Oryza sativa GATA – Glutamyl-tRNA(Gln) amidotransferase subunit A, chloroplastic/mitochondrial

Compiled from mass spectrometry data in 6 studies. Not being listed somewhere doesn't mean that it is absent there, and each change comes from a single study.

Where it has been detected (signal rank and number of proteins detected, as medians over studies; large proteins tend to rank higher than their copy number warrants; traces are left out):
- leaf (Oryza sativa with Magnaporthe oryzae) — rank 580 of 2300 (1 study)
- leaf — rank 810 of 2900 (5 studies, 340 to 2000)
- seedling — rank 2000 of 4200 (1 study)